## Phenolic compounds in young versus old leaves of an apple–pear intergeneric hybrid

Young and old leaves were collected from an intergeneric hybrid of apple (Malus domestica) and pear (Pyrus communis) in a germplasm collection. Methanol extracts were profiled with a targeted LC-MS/MS panel of known phenolics. The panel includes phloridzin, the dihydrochalcone glucoside typical of apple, and arbutin, the hydroquinone glucoside typical of pear, along with flavan-3-ols and caffeoylquinic acids.

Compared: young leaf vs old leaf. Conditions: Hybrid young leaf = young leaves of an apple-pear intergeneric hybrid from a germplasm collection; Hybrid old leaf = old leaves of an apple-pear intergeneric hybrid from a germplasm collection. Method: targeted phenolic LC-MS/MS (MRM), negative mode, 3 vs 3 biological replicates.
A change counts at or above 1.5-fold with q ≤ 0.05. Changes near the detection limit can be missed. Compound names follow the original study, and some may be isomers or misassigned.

Of 16 compounds compared, 2 were higher and 2 lower in “Hybrid young leaf” than in “Hybrid old leaf”.

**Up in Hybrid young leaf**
metabolite,fold_change,consistent_replicates,q
Phloridzin,1.7x,3/3,0.003
Arbutin,1.6x,3/3,0.003

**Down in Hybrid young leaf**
compound,fold_change,consistent_replicates,q
Neochlorogenic acid,4x,3/3,0.001
Epicatechin,2.6x,3/3,0.01

Both parental signature glucosides, the dihydrochalcone phloridzin and the hydroquinone glucoside arbutin, are higher in young leaves. The caffeoylquinic acid neochlorogenic acid and the flavan-3-ol epicatechin are higher in old leaves. Only a fixed targeted panel of phenolics was measured, so compounds outside it are not covered.